== Dipicolinic acid ==

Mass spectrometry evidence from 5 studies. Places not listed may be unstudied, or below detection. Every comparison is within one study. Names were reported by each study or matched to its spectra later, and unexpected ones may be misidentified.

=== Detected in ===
* feces (Homo sapiens) [2 studies]
* cecal contents (Mus musculus) [2 studies]
* stomach contents (Mus musculus) [1 study]
* proximal small intestine contents (Mus musculus) [1 study]
* mid small intestine contents (Mus musculus) [1 study]
* distal small intestine contents (Mus musculus) [1 study]
* colon contents (Mus musculus) [1 study]
* jejunum (Sus scrofa) [1 study]

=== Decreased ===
* luminal contents of the cecum of C57BL/6 mice; amoxicillin vs vehicle: 18x (n=6)
* luminal contents of the colon of C57BL/6 mice; amoxicillin vs vehicle: 14x (n=5)
* luminal contents of the distal small intestine of C57BL/6 mice; amoxicillin vs vehicle: 7.2x (n=6)
* luminal contents of the proximal small intestine of C57BL/6 mice; amoxicillin vs vehicle: 11x (n=6)